Proteome changes in SK1 budding yeast after 5 h in sporulation medium

Diploid SK1 Saccharomyces cerevisiae cells were transferred from acetate presporulation medium into sporulation medium to induce meiosis. Whole-cell proteins at 5 h, when cells are in meiotic prophase, are compared with cells at the moment of transfer, using label-free SWATH mass spectrometry.

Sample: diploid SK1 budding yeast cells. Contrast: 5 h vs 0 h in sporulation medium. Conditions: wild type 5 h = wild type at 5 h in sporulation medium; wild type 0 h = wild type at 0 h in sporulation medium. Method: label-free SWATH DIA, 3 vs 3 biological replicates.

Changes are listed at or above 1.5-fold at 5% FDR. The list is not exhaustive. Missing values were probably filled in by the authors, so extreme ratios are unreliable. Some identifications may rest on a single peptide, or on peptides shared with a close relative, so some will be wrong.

Of 2996 proteins tested, 100 were higher and 53 lower in “wild type 5 h” than in “wild type 0 h”.

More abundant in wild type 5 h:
Gene or accession	Accession	Protein	Factor	q
ADY2	P25613	Accumulation of dyads protein 2	8×	4e-05
SPG4	Q04438	Stationary phase protein 4	4.5×	0.0008
RIM4	P38741	Meiotic activator RIM4	3.9×	0.0002
INO1	P11986	Inositol-3-phosphate synthase	3.8×	0.0001
CIT3	P43635	Citrate synthase 3, mitochondrial	3.6×	0.0001
ROD1	Q02805	Protein ROD1	3.3×	0.03
SRX1	P36077	Sulfiredoxin	3.3×	0.003
c("YEL060C	c("YEL060C		3×	0.01
CAR2	P07991	Ornithine aminotransferase	2.8×	0.002
CAR1	P00812	Arginase	2.7×	0.003
YBR085C-A	O43137	Uncharacterized protein YBR085C-A	2.5×	0.02
ACS1	Q01574	Acetyl-coenzyme A synthetase 1	2.5×	0.0006
CCW14	O13547	Covalently-linked cell wall protein 14	2.4×	0.01
FOX2	Q02207	Peroxisomal hydratase-dehydrogenase-epimerase	2.4×	0.0004
PRB1	P09232	Cerevisin	2.4×	0.02
LEU1	P07264	3-isopropylmalate dehydratase	2.4×	0.003
CTA1	P15202	Peroxisomal catalase A	2.3×	0.002
HXT5	P38695	Probable glucose transporter HXT5	2.3×	0.006
YBL029C-A	Q3E756	UPF0768 protein YBL029C-A	2.3×	0.002
LDO45	P40218	Lipid droplet organization protein LDO45	2.2×	0.02
PRY1	P47032	Protein PRY1	2.2×	0.05
SNA2	P56508	Protein SNA2	2.1×	0.008
CST9	Q06032	Chromosome stability protein 9	2.1×	0.03
GDH3	P39708	NADP-specific glutamate dehydrogenase 2	2.1×	0.03
c("YAL062W	c("YAL062W		2.1×	0.03
UBC5	P15732	Ubiquitin-conjugating enzyme E2-16 kDa	2.1×	0.04
PDH1	Q12428	Probable 2-methylcitrate dehydratase	2.1×	0.004
DMC1	P25453	Meiotic recombination protein DMC1	2×	0.01
YHR202W	P38887	Uncharacterized protein YHR202W	2×	0.008
ICL2	Q12031	Mitochondrial 2-methylisocitrate lyase ICL2	2×	0.002
ATG8	P38182	Autophagy-related protein 8	2×	0.005
YNL194C	P40169	Uncharacterized plasma membrane protein YNL194C	2×	0.002
YER010C	P40011	4-hydroxy-4-methyl-2-oxoglutarate aldolase	2×	0.002
POT1	P27796	3-ketoacyl-CoA thiolase, peroxisomal	2×	0.02
MEK1	P24719	Meiosis-specific serine/threonine-protein kinase MEK1	2×	0.03
PHO8	P11491	Repressible alkaline phosphatase	1.9×	0.001
CRC1	Q12289	Mitochondrial carnitine carrier	1.9×	0.005
REC8	Q12188	Meiotic recombination protein REC8	1.9×	0.02
YGL159W	P53110	Uncharacterized protein YGL159W	1.9×	0.03
ENA2	Q01896	Sodium/potassium exporting P-type ATPase 2	1.9×	0.03
c("YAL054C	c("YAL054C		1.9×	0.003
NCE102	Q12207	Non-classical export protein 2	1.9×	0.005
ATG7	P38862	Ubiquitin-like modifier-activating enzyme ATG7	1.9×	0.006
ARE2	P53629	Sterol O-acyltransferase 2	1.9×	0.01
c("YGR127W	c("YGR127W		1.9×	0.02
YSC84	P32793	Protein YSC84	1.9×	0.03
UIP4	Q08926	ULP1-interacting protein 4	1.9×	0.02
ZIP1	P31111	Synaptonemal complex protein ZIP1	1.8×	0.01
SAE3	P89114	Pachytene arrest protein SAE3	1.8×	0.04
GDH1	P07262	NADP-specific glutamate dehydrogenase 1	1.8×	0.04
RFA2	P26754	Replication factor A protein 2	1.8×	0.006
SLK19	Q08581	Kinetochore protein SLK19	1.8×	0.02
POX1	P13711	Acyl-coenzyme A oxidase	1.8×	0.002
YAT2	P40017	Carnitine O-acetyltransferase YAT2	1.7×	0.04
PET10	P36139	Protein PET10	1.7×	0.02
HOP1	P20050	Meiosis-specific protein HOP1	1.7×	0.02
HSP42	Q12329	Heat shock protein 42	1.7×	0.02
GCV1	P48015	Aminomethyltransferase, mitochondrial	1.7×	0.006
TUB1	P09733	Tubulin alpha-1 chain	1.7×	0.006
MUM2	P38236	Protein MUM2	1.7×	0.01
YDR262W	Q12331	FAS1 domain-containing protein YDR262W	1.7×	0.02
c("YFR037C	c("YFR037C		1.7×	0.04
BOI2	P39969	BEM1-interacting protein 2	1.7×	0.04
BAT1	P38891	Branched-chain-amino-acid aminotransferase, mitochondrial	1.7×	0.003
PRC1	P00729	Carboxypeptidase Y	1.7×	0.03
c("Q0075	c("Q0075		1.7×	0.03
FRD1	P32614	Fumarate reductase 1	1.7×	0.02
YKL107W	P34251	Uncharacterized oxidoreductase YKL107W	1.6×	0.009
ATG42	P38109	Vacuolar serine-type carboxypeptidase ATG42	1.6×	0.006
NHP6B	P11633	Non-histone chromosomal protein 6B	1.6×	0.02
BMH2	P34730	Protein BMH2	1.6×	0.03
NDE2	Q07500	External NADH-ubiquinone oxidoreductase 2, mitochondrial	1.6×	0.02
LDO16	P40219	Lipid droplet organization protein LDO16	1.6×	0.03
PRE6	P40303	Proteasome subunit alpha type-4	1.6×	0.004
SPS19	P32573	Peroxisomal 2,4-dienoyl-CoA reductase SPS19 [(3E)-enoyl-CoA-producing]	1.6×	0.006
APL4	Q12028	AP-1 complex subunit gamma-1	1.6×	0.03
CAT2	P32796	Carnitine O-acetyltransferase, mitochondrial	1.6×	0.01
ETR1	P38071	Enoyl-[acyl-carrier-protein] reductase, mitochondrial	1.6×	0.02
SMC1	P32908	Structural maintenance of chromosomes protein 1	1.6×	0.01
PRE1	P22141	Proteasome subunit beta type-4	1.6×	0.01
ARO3	P14843	Phospho-2-dehydro-3-deoxyheptonate aldolase, phenylalanine-inhibited	1.6×	0.01
ARG7	Q04728	Arginine biosynthesis bifunctional protein ArgJ, mitochondrial	1.6×	0.01
DFG5	Q05031	Mannan endo-1,6-alpha-mannosidase DFG5	1.6×	0.03
MHO1	P47085	MEMO1 family protein MHO1	1.6×	0.03
GCV2	P49095	Glycine dehydrogenase (decarboxylating), mitochondrial	1.6×	0.01
PIL1	P53252	Sphingolipid long chain base-responsive protein PIL1	1.6×	0.02
SMC3	P47037	Structural maintenance of chromosomes protein 3	1.6×	0.01
c("YGR086C	c("YGR086C		1.6×	0.03
c("YBL003C	c("YBL003C		1.5×	0.01
c("YHR092C	c("YHR092C		1.5×	0.02
TUB2	P02557	Tubulin beta chain	1.5×	0.008
ATO3	Q12359	Ammonia transport outward protein 3	1.5×	0.04
HTZ1	Q12692	Histone H2A.Z	1.5×	0.02
YAT1	P80235	Putative mitochondrial carnitine O-acetyltransferase	1.5×	0.04
RPT5	P33297	26S proteasome regulatory subunit 6A	1.5×	0.02
c("YBL002W	c("YBL002W		1.5×	0.01
PRE9	P23638	Proteasome subunit alpha type-3	1.5×	0.02
SAF1	P38352	SCF-associated factor 1	1.5×	0.01
YGR130C	P53278	Uncharacterized protein YGR130C	1.5×	0.03
IGD1	P43598	Inhibitor of glycogen debranching 1	1.5×	0.05

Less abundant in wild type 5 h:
Gene	Accession	Description	Factor	q
YRO2	P38079	Protein YRO2	10×	0.0002
ARO10	Q06408	Transaminated amino acid decarboxylase	9.3×	9e-07
YLR307C-A	Q3E825	Uncharacterized protein YLR307C-A	3.4×	0.008
GDH2	P33327	NAD-specific glutamate dehydrogenase	3.3×	0.0002
CHA1	P25379	Catabolic L-serine/threonine dehydratase	3.1×	0.0009
ERG3	P32353	Delta(7)-sterol 5(6)-desaturase ERG3	3.1×	0.01
CTR3	Q06686	Copper transport protein CTR3	3×	0.02
CTR1	P49573	Copper transport protein CTR1	2.7×	0.01
MOG1	P47123	Nuclear import protein MOG1	2.6×	0.002
CYC3	P06182	Holocytochrome-c synthase	2.4×	0.0007
c("YBR068C	c("YBR068C		2.3×	0.04
ARO9	P38840	Aromatic amino acid aminotransferase 2	2.3×	0.0004
GLY1	P37303	Low specificity L-threonine aldolase	2.3×	0.003
RCF2	P53721	Respiratory supercomplex factor 2, mitochondrial	2.2×	0.02
YDR286C	Q05530	Glutaredoxin-like protein YDR286C	2.2×	0.01
LTP1	P40347	Low molecular weight phosphotyrosine protein phosphatase	2.1×	0.03
MRP17	P28778	Small ribosomal subunit protein bS6m	2.1×	0.05
PHO13	P19881	4-nitrophenylphosphatase	2×	0.006
DLD3	P39976	D-2-hydroxyglutarate--pyruvate transhydrogenase DLD3	2×	0.04
YIL002W-A	Q3E7Z5	Uncharacterized protein YIL002W-A	1.9×	0.03
MRS4	P23500	Mitochondrial RNA-splicing protein MRS4	1.9×	0.01
ECM19	Q06011	Protein ECM19	1.9×	0.01
RSM28	Q03430	Small ribosomal subunit protein mS46	1.9×	0.01
HMX1	P32339	Heme-binding protein HMX1	1.9×	0.003
ACS2	P52910	Acetyl-coenzyme A synthetase 2	1.8×	0.002
LYS20	P48570	Homocitrate synthase, cytosolic isozyme	1.8×	0.02
c("YEL070W	c("YEL070W		1.8×	0.01
SRO9	P25567	RNA-binding protein SRO9	1.8×	0.03
SMY2	P32909	Protein SMY2	1.8×	0.02
NDE1	P40215	External NADH-ubiquinone oxidoreductase 1, mitochondrial	1.7×	0.02
CMC1	P36064	COX assembly mitochondrial protein	1.7×	0.01
ALD6	P54115	Magnesium-activated aldehyde dehydrogenase, cytosolic	1.7×	0.003
MRP7	P12687	Large ribosomal subunit protein bL27m	1.6×	0.05
YEF3	P16521	Elongation factor 3A	1.6×	0.003
MRPL39	P36533	Large ribosomal subunit protein bL33m	1.6×	0.01
YDR115W	Q04598	Large ribosomal subunit protein bL34m	1.6×	0.02
FSH1	P38777	Family of serine hydrolases 1	1.6×	0.01
CMC2	Q3E7A4	COX assembly mitochondrial protein 2	1.6×	0.03
MRPL3	P36516	Large ribosomal subunit protein mL44	1.6×	0.02
DBP3	P20447	ATP-dependent RNA helicase DBP3	1.6×	0.008
DBP2	P24783	ATP-dependent RNA helicase DBP2	1.6×	0.02
RRP3	P38712	ATP-dependent rRNA helicase RRP3	1.6×	0.04
YFH1	Q07540	Frataxin homolog, mitochondrial	1.6×	0.05
c("YLR249W	c("YLR249W		1.6×	0.01
MRPL24	P36525	Large ribosomal subunit protein bL28m	1.6×	0.03
NOP12	Q08208	Nucleolar protein 12	1.6×	0.01
MRPS35	P53292	Small ribosomal subunit protein mS45	1.6×	0.03
MRPL8	P22353	Large ribosomal subunit protein bL17m	1.5×	0.03
HXT2	P23585	High-affinity glucose transporter HXT2	1.5×	0.02
MSP1	P28737	Outer mitochondrial transmembrane helix translocase	1.5×	0.04
MRP21	P38175	Small ribosomal subunit protein bS21m	1.5×	0.02
TY1B-NL2/TY1A-OL/TY1B-OL/…	Q99337	Transposon Ty1-NL2 Gag-Pol polyprotein	1.5×	0.01
c("YLR264W	c("YLR264W		1.5×	0.03

Early meiotic proteins including the translational regulator RIM4, the recombinase DMC1 and the SUMO ligase CST9 are higher, together with the acetate transporter ADY2 and peroxisomal beta-oxidation and catalase enzymes (FOX2, CTA1). Amino-acid catabolic enzymes such as ARO10, ARO9, CHA1 and GDH2, and the copper transporters CTR1 and CTR3, are lower, although the arginine-catabolic enzymes CAR1 and CAR2 are higher.